PF3D7_1343300 – CDT1-like protein, putative, Plasmodium falciparum

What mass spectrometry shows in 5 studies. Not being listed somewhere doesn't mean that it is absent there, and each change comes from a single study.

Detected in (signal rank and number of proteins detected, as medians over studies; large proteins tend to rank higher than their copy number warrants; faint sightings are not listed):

• gametocytes  no. 680 of 3300 (2 studies)
• cultured cells  no. 750 of 3800 (2 studies, 330 to 1200)
• asexual blood stage (Plasmodium falciparum with Homo sapiens)  no. 1600 of 5900 (1 study)
• stage V gametocytes  no. 1200 of 2300 (1 study)

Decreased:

• DPL deletion vs wild type, day 6 [Plasmodium falciparum IGP2 gametocytes in cultured human red blood cells]: 1.5× (n=4)
• DPL deletion vs wild type, day 12 [Plasmodium falciparum IGP2 gametocytes in cultured human red blood cells]: 1.7× (n=4)